Toxoplasma gondii TGGT1_320220 (putative ubiquinol cytochrome c oxidoreductase)

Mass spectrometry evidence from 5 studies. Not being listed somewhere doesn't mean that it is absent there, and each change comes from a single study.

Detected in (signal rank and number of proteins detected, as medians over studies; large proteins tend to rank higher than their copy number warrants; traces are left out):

cultured cells; #230 of 2600 (1 study)
tachyzoites; #360 of 4400 (3 studies, 210 to 710)

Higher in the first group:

Toxoplasma gondii infection vs uninfected [cultured human cells]: quantified only in infected (n=6)